**Proteins captured by adenylated RNA ligase 1 (Rlig1) from menadione-treated human HEK293 Rlig1-knockout cell lysate, compared with beads alone (rows 1–238 of 477)**

Human RNA ligase 1 (Rlig1) repairs RNA by joining 5'-phosphate to 3'-hydroxyl ends and supports cell survival under oxidative stress. Cells lacking endogenous Rlig1 were exposed to 40 µM menadione for 1 h; menadione is a quinone whose redox cycling generates reactive oxygen species. Their RNase-treated lysate was incubated with beads carrying recombinant, adenylated Strep-tagged Rlig1, and the captured proteins were compared with those bound by empty beads.

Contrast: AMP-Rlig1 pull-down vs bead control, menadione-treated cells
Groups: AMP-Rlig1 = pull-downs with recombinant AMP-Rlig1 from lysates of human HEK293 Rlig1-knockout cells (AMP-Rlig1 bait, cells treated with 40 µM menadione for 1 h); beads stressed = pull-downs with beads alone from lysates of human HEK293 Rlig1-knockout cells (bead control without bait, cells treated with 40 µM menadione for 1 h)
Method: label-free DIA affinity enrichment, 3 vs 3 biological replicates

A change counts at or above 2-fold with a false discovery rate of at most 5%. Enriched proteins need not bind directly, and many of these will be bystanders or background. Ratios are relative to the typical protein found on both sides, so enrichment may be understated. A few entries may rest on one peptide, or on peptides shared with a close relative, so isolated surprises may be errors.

Of 2406 proteins compared, 477 were enriched.

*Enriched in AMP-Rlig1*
PHF10 [Q8WUB8] | 200-fold, 3/3 agree, q=0.008
THAP12 [O43422] | 100-fold, 3/3 agree, q=0.02
BYSL [Q13895] | 52-fold, 3/3 agree, q=0.02
SURF6 [O75683] | 50-fold, 3/3 agree, q=0.0001
TRUB1 [Q8WWH5] | 43-fold, 3/3 agree, q=0.0005
PUS7L [Q9H0K6] | 37-fold, 3/3 agree, q=0.02
PUS3 [Q9BZE2] | 26-fold, 3/3 agree, q=0.02
PPP5C [P53041] | 26-fold, 3/3 agree, q=0.002
LYAR [Q9NX58] | 25-fold, 3/3 agree, q=0.0006
NIP7 [Q9Y221] | 23-fold, 3/3 agree, q=0.002
MAPK3 [P27361] | 23-fold, 2/2 agree, q=0.002
MRPL16 [Q9NX20] | 21-fold, 3/3 agree, q=0.0009
FXR1 [P51114] | 20-fold, 3/3 agree, q=4e-05
MRTO4 [Q9UKD2] | 19-fold, 3/3 agree, q=3e-05
MLLT1 [Q03111] | 19-fold, 3/3 agree, q=0.03
FAU [P62861] | 18-fold, 3/3 agree, q=3e-05
AKR1B1 [P15121] | 17-fold, 3/3 agree, q=0.01
RBM34 [P42696] | 16-fold, 3/3 agree, q=3e-05
YLPM1 [P49750] | 16-fold, 2/2 agree, q=0.0002
RRP1B [Q14684] | 16-fold, 3/3 agree, q=0.001
PRKRA [O75569] | 16-fold, 3/3 agree, q=0.0008
LRRC47 [Q8N1G4] | 15-fold, 3/3 agree, q=0.0001
RCC2 [Q9P258] | 15-fold, 3/3 agree, q=3e-05
PSIP1 [O75475] | 15-fold, 3/3 agree, q=0.0006
THYN1 [Q9P016] | 14-fold, 3/3 agree, q=3e-05
PA2G4 [Q9UQ80] | 14-fold, 3/3 agree, q=0.0006
ELAC2 [Q9BQ52] | 13-fold, 3/3 agree, q=9e-05
SOAT1 [P35610] | 13-fold, 2/2 agree, q=0.002
BRIX1 [Q8TDN6] | 13-fold, 3/3 agree, q=0.0001
ILF3 [Q12906] | 13-fold, 3/3 agree, q=8e-05
ZNF277 [Q9NRM2] | 12-fold, 3/3 agree, q=0.004
MAPK14 [Q16539] | 12-fold, 3/3 agree, q=0.01
SURF2 [Q15527] | 12-fold, 3/3 agree, q=0.0003
RSL1D1 [O76021] | 12-fold, 3/3 agree, q=4e-05
IFT27 [Q9BW83] | 11-fold, 3/3 agree, q=5e-05
RPL10A [P62906] | 11-fold, 3/3 agree, q=8e-05
CMSS1 [Q9BQ75] | 11-fold, 3/3 agree, q=3e-05
TSEN34 [Q9BSV6] | 11-fold, 3/3 agree, q=0.0003
PUS1 [Q9Y606] | 11-fold, 3/3 agree, q=4e-05
SSB [P05455] | 11-fold, 3/3 agree, q=6e-05
ARL6IP4 [Q66PJ3] | 11-fold, 3/3 agree, q=4e-05
CHLSN [Q9BRJ6] | 11-fold, 3/3 agree, q=6e-05
RPL30 [P62888] | 11-fold, 3/3 agree, q=6e-05
NOP16 [Q9Y3C1] | 11-fold, 3/3 agree, q=0.0003
RPL22 [P35268] | 10-fold, 3/3 agree, q=3e-05
NSUN2 [Q08J23] | 10-fold, 3/3 agree, q=0.0002
RPL34 [P49207] | 10-fold, 3/3 agree, q=4e-05
ILKAP [Q9H0C8] | 10-fold, 3/3 agree, q=0.0005
METTL1 [Q9UBP6] | 10-fold, 3/3 agree, q=7e-05
GLOD4 [Q9HC38] | 10-fold, 2/2 agree, q=0.0004
PNMA2 [Q9UL42] | 10-fold, 3/3 agree, q=0.003
ILF2 [Q12905] | 10-fold, 3/3 agree, q=0.0001
FMR1 [Q06787] | 9.9-fold, 3/3 agree, q=0.0001
HBS1L [Q9Y450] | 9.6-fold, 3/3 agree, q=0.003
TRMT1L [Q7Z2T5] | 9.5-fold, 3/3 agree, q=9e-05
LARP7 [Q4G0J3] | 9.5-fold, 3/3 agree, q=0.0002
SEPSECS [Q9HD40] | 9.4-fold, 3/3 agree, q=0.0003
PPP3CC [P48454] | 9.3-fold, 2/2 agree, q=0.03
DNAJB11 [Q9UBS4] | 9.1-fold, 3/3 agree, q=8e-05
RPS13 [P62277] | 9.1-fold, 3/3 agree, q=0.0001
ZNF593 [O00488] | 8.9-fold, 3/3 agree, q=0.0002
SRSF3 [P84103] | 8.8-fold, 3/3 agree, q=0.0001
RPL14 [P50914] | 8.8-fold, 3/3 agree, q=0.0002
SUB1 [P53999] | 8.8-fold, 3/3 agree, q=0.0001
L1RE1 [Q9UN81] | 8.7-fold, 3/3 agree, q=0.0002
BTF3 [P20290] | 8.7-fold, 3/3 agree, q=0.0002
SRPK1 [Q96SB4] | 8.7-fold, 3/3 agree, q=8e-05
TRMT61A [Q96FX7] | 8.6-fold, 3/3 agree, q=5e-05
LUC7L2 [Q9Y383] | 8.6-fold, 3/3 agree, q=5e-05
VPS11 [Q9H270] | 8.6-fold, 2/2 agree, q=0.004
RPL36 [Q9Y3U8] | 8.5-fold, 3/3 agree, q=0.0001
RRP15 [Q9Y3B9] | 8.5-fold, 3/3 agree, q=0.0006
RPL15 [P61313] | 8.5-fold, 3/3 agree, q=5e-05
MRPS6 [P82932] | 8.5-fold, 3/3 agree, q=0.001
LSM14B [Q9BX40] | 8.5-fold, 3/3 agree, q=6e-05
CLP1 [Q92989] | 8.4-fold, 3/3 agree, q=0.0005
WDR4 [P57081] | 8.4-fold, 3/3 agree, q=0.0002
LUC7L [Q9NQ29] | 8.4-fold, 3/3 agree, q=5e-05
DDX50 [Q9BQ39] | 8.4-fold, 3/3 agree, q=0.006
RNASEH2A [O75792] | 8.4-fold, 3/3 agree, q=0.007
BOP1 [Q14137] | 8.3-fold, 3/3 agree, q=0.006
RPS3A [P61247] | 8.2-fold, 3/3 agree, q=3e-05
EIF2A [Q9BY44] | 8.1-fold, 3/3 agree, q=0.003
FXR2 [P51116] | 8.1-fold, 3/3 agree, q=0.0002
TMA16 [Q96EY4] | 8-fold, 3/3 agree, q=6e-05
SNU13 [P55769] | 8-fold, 3/3 agree, q=0.0004
MEPCE [Q7L2J0] | 7.8-fold, 3/3 agree, q=0.0002
NPM1 [P06748] | 7.7-fold, 3/3 agree, q=6e-05
FRG1 [Q14331] | 7.6-fold, 3/3 agree, q=0.0002
SRPK2 [P78362] | 7.5-fold, 3/3 agree, q=9e-05
KCTD2 [Q14681] | 7.5-fold, 3/3 agree, q=0.002
RBM39 [Q14498] | 7.4-fold, 3/3 agree, q=7e-05
RPS24 [P62847] | 7.4-fold, 3/3 agree, q=0.0004
STAU1 [O95793] | 7.3-fold, 3/3 agree, q=0.0002
ZC3HAV1 [Q7Z2W4] | 7.3-fold, 3/3 agree, q=0.0001
PWP1 [Q13610] | 7.2-fold, 3/3 agree, q=0.0001
RPP25L [Q8N5L8] | 7.2-fold, 3/3 agree, q=7e-05
RPL3 [P39023] | 7.2-fold, 3/3 agree, q=5e-05
LUC7L3 [O95232] | 7.2-fold, 3/3 agree, q=5e-05
EBF3 [Q9H4W6] | 7.2-fold, 3/3 agree, q=0.001
MRPS18B [Q9Y676] | 7.1-fold, 3/3 agree, q=0.0002
RPL27 [P61353] | 7-fold, 3/3 agree, q=5e-05
RPL4 [P36578] | 7-fold, 3/3 agree, q=0.0002
RPS14 [P62263] | 7-fold, 3/3 agree, q=4e-05
RPL8 [P62917] | 7-fold, 3/3 agree, q=0.0002
ZFR [Q96KR1] | 6.9-fold, 3/3 agree, q=0.0003
STAU2 [Q9NUL3] | 6.9-fold, 3/3 agree, q=0.0009
DHX30 [Q7L2E3] | 6.9-fold, 3/3 agree, q=0.0001
RPS17 [P08708] | 6.9-fold, 3/3 agree, q=4e-05
SCP2 [P22307] | 6.9-fold, 2/2 agree, q=0.03
HNRNPUL1 [Q9BUJ2] | 6.8-fold, 3/3 agree, q=0.0003
PURA [Q00577] | 6.7-fold, 3/3 agree, q=0.0002
YTHDC2 [Q9H6S0] | 6.7-fold, 3/3 agree, q=0.003
GSPT2 [Q8IYD1] | 6.7-fold, 2/2 agree, q=0.03
ABCF1 [Q8NE71] | 6.6-fold, 3/3 agree, q=0.0003
PLPBP [O94903] | 6.6-fold, 3/3 agree, q=0.02
EIF2S2 [P20042] | 6.5-fold, 3/3 agree, q=0.0002
UHRF1 [Q96T88] | 6.5-fold, 3/3 agree, q=0.004
SRSF6 [Q13247] | 6.5-fold, 3/3 agree, q=0.0002
GAR1 [Q9NY12] | 6.4-fold, 3/3 agree, q=9e-05
EIF2B1 [Q14232] | 6.4-fold, 3/3 agree, q=0.0005
MMTAG2 [Q9BU76] | 6.4-fold, 3/3 agree, q=0.001
RPS8 [P62241] | 6.4-fold, 3/3 agree, q=0.0002
RPL18A [Q02543] | 6.3-fold, 3/3 agree, q=0.0004
SDF2 [Q99470] | 6.3-fold, 3/3 agree, q=0.0005
GRWD1 [Q9BQ67] | 6.3-fold, 3/3 agree, q=7e-05
SRSF11 [Q05519] | 6.2-fold, 3/3 agree, q=6e-05
MOV10 [Q9HCE1] | 6.2-fold, 3/3 agree, q=0.001
EBNA1BP2 [Q99848] | 6.2-fold, 3/3 agree, q=0.01
SRSF2 [Q01130] | 6.1-fold, 3/3 agree, q=8e-05
RPL7 [P18124] | 6.1-fold, 3/3 agree, q=0.0002
ACIN1 [Q9UKV3] | 6.1-fold, 3/3 agree, q=0.01
KCTD17 [Q8N5Z5] | 6-fold, 3/3 agree, q=0.001
SMARCA4 [P51532] | 6-fold, 3/3 agree, q=0.005
NOP2 [P46087] | 6-fold, 3/3 agree, q=0.0007
SDF2L1 [Q9HCN8] | 6-fold, 3/3 agree, q=7e-05
MRPS17 [Q9Y2R5] | 5.9-fold, 3/3 agree, q=0.0001
RPL37A [P61513] | 5.9-fold, 3/3 agree, q=0.002
DDX1 [Q92499] | 5.9-fold, 3/3 agree, q=0.0001
TOP1 [P11387] | 5.8-fold, 3/3 agree, q=0.0001
DEK [P35659] | 5.7-fold, 3/3 agree, q=0.01
DDX46 [Q7L014] | 5.7-fold, 3/3 agree, q=9e-05
RSBN1L [Q6PCB5] | 5.7-fold, 3/3 agree, q=0.007
PURB [Q96QR8] | 5.7-fold, 3/3 agree, q=0.0004
U2AF2 [P26368] | 5.7-fold, 3/3 agree, q=0.0002
RPP30 [P78346] | 5.7-fold, 3/3 agree, q=9e-05
RECQL [P46063] | 5.6-fold, 3/3 agree, q=0.0001
RPL27A [P46776] | 5.6-fold, 3/3 agree, q=0.0004
ADAT2 [Q7Z6V5] | 5.5-fold, 3/3 agree, q=0.007
DDX18 [Q9NVP1] | 5.5-fold, 3/3 agree, q=0.005
CHTOP [Q9Y3Y2] | 5.5-fold, 3/3 agree, q=0.03
CKMT1A [P12532] | 5.4-fold, 3/3 agree, q=0.0007
MRPL40 [Q9NQ50] | 5.4-fold, 3/3 agree, q=0.0002
HEATR3 [Q7Z4Q2] | 5.4-fold, 3/3 agree, q=0.0002
HDLBP [Q00341] | 5.3-fold, 2/2 agree, q=0.04
MRPS34 [P82930] | 5.3-fold, 3/3 agree, q=7e-05
RPS23 [P62266] | 5.3-fold, 3/3 agree, q=0.0003
PRP4K [Q13523] | 5.2-fold, 3/3 agree, q=0.01
RPS26/RPS26P11 [P62854] | 5.2-fold, 3/3 agree, q=0.0004
PCID2 [Q5JVF3] | 5.2-fold, 3/3 agree, q=0.04
U2AF1 [Q01081] | 5.2-fold, 3/3 agree, q=0.0002
RBPJ [Q06330] | 5.2-fold, 3/3 agree, q=0.0001
MRPS30 [Q9NP92] | 5.2-fold, 2/2 agree, q=0.009
SRSF5 [Q13243] | 5.1-fold, 3/3 agree, q=0.0004
DHX8 [Q14562] | 5.1-fold, 3/3 agree, q=0.004
NMT1 [P30419] | 5-fold, 3/3 agree, q=0.0001
GTPBP1 [O00178] | 5-fold, 3/3 agree, q=0.0001
SRSF1 [Q07955] | 5-fold, 3/3 agree, q=0.0001
STEEP1 [Q9H5V9] | 5-fold, 3/3 agree, q=0.0004
EIF2S1 [P05198] | 5-fold, 3/3 agree, q=0.0007
BUD31 [P41223] | 5-fold, 3/3 agree, q=0.002
RPL35A [P18077] | 4.9-fold, 3/3 agree, q=0.0001
MTFMT [Q96DP5] | 4.9-fold, 3/3 agree, q=0.01
NKRF [O15226] | 4.8-fold, 3/3 agree, q=0.0008
WDR55 [Q9H6Y2] | 4.8-fold, 3/3 agree, q=0.04
TRMT6 [Q9UJA5] | 4.8-fold, 3/3 agree, q=0.0001
DDX21 [Q9NR30] | 4.8-fold, 3/3 agree, q=6e-05
RIOX2 [Q8IUF8] | 4.8-fold, 3/3 agree, q=0.0004
NPM3 [O75607] | 4.8-fold, 3/3 agree, q=9e-05
CIRBP [Q14011] | 4.8-fold, 3/3 agree, q=0.0002
ASCC1 [Q8N9N2] | 4.8-fold, 3/3 agree, q=0.02
CMAS [Q8NFW8] | 4.7-fold, 3/3 agree, q=0.0003
MAGOHB [Q96A72] | 4.7-fold, 3/3 agree, q=0.005
NME4 [O00746] | 4.7-fold, 3/3 agree, q=0.001
MRPS22 [P82650] | 4.6-fold, 3/3 agree, q=0.0002
RSBN1 [Q5VWQ0] | 4.6-fold, 3/3 agree, q=0.0004
FAM98B [Q52LJ0] | 4.5-fold, 3/3 agree, q=0.0004
MRPL48 [Q96GC5] | 4.5-fold, 3/3 agree, q=0.0002
RPL21 [P46778] | 4.5-fold, 3/3 agree, q=0.001
NOP10 [Q9NPE3] | 4.5-fold, 3/3 agree, q=0.003
PPP4R2 [Q9NY27] | 4.5-fold, 2/2 agree, q=0.005
FAM98A [Q8NCA5] | 4.5-fold, 3/3 agree, q=0.001
PARP2 [Q9UGN5] | 4.5-fold, 3/3 agree, q=0.002
ZC3H8 [Q8N5P1] | 4.5-fold, 3/3 agree, q=0.01
RPS9 [P46781] | 4.5-fold, 3/3 agree, q=0.0005
SRP14 [P37108] | 4.5-fold, 3/3 agree, q=5e-05
RPL7A [P62424] | 4.5-fold, 3/3 agree, q=0.0002
BRD2 [P25440] | 4.4-fold, 3/3 agree, q=0.007
PHAX [Q9H814] | 4.4-fold, 3/3 agree, q=0.001
CCDC86 [Q9H6F5] | 4.4-fold, 3/3 agree, q=0.0005
STRBP [Q96SI9] | 4.4-fold, 3/3 agree, q=0.001
LSG1 [Q9H089] | 4.4-fold, 3/3 agree, q=0.0007
H1-10 [Q92522] | 4.4-fold, 3/3 agree, q=7e-05
RPL24 [P83731] | 4.4-fold, 3/3 agree, q=0.0005
MRPS18C [Q9Y3D5] | 4.4-fold, 3/3 agree, q=0.001
PUS7 [Q96PZ0] | 4.4-fold, 3/3 agree, q=0.0007
RPL6 [Q02878] | 4.4-fold, 3/3 agree, q=0.0003
FBXW5 [Q969U6] | 4.3-fold, 3/3 agree, q=0.0004
DHX9 [Q08211] | 4.3-fold, 3/3 agree, q=0.0007
RPS6 [P62753] | 4.3-fold, 3/3 agree, q=0.0004
RPL18 [Q07020] | 4.3-fold, 3/3 agree, q=0.0003
POLR1F [Q3B726] | 4.3-fold, 3/3 agree, q=0.0006

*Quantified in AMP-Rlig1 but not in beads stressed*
UTP25 [Q68CQ4] | 3/3 replicates
CACTIN [Q8WUQ7] | 3/3 replicates
NKAP [Q8N5F7] | 3/3 replicates
RNF41 [Q9H4P4] | 3/3 replicates
SNRNP27 [Q8WVK2] | 3/3 replicates
ANKZF1 [Q9H8Y5] | 3/3 replicates
SRSF9 [Q13242] | 3/3 replicates
RNASEH2B [Q5TBB1] | 3/3 replicates
PLCB3 [Q01970] | 3/3 replicates
NFIB [O00712] | 3/3 replicates
RWDD4 [Q6NW29] | 3/3 replicates
NFIX [Q14938] | 3/3 replicates
UTP23 [Q9BRU9] | 3/3 replicates
KRI1 [Q8N9T8] | 3/3 replicates
PHF8 [Q9UPP1] | 3/3 replicates
FBXO45 [P0C2W1] | 3/3 replicates
DUS2 [Q9NX74] | 3/3 replicates
UROD [P06132] | 3/3 replicates
UTP18 [Q9Y5J1] | 3/3 replicates
USP16 [Q9Y5T5] | 3/3 replicates
EN2 [P19622] | 3/3 replicates
JUN [P05412] | 3/3 replicates
RFC1 [P35251] | 3/3 replicates
MRPS21 [P82921] | 3/3 replicates
HABP4 [Q5JVS0] | 3/3 replicates
LACTB2 [Q53H82] | 3/3 replicates

Ribosome biogenesis and nucleolar factors stand out, including BYSL, SURF6, NIP7, MRTO4, RRP1B, UTP18 and UTP25. So do the pseudouridine synthases TRUB1, PUS3 and PUS7L and several RNA-cleaving enzymes or their subunits (ANKZF1, LACTB2, TSEN54, RNASEH2B), which fits a ligase that acts on cleaved RNA ends. Enrichment over beads alone does not distinguish direct from indirect binding.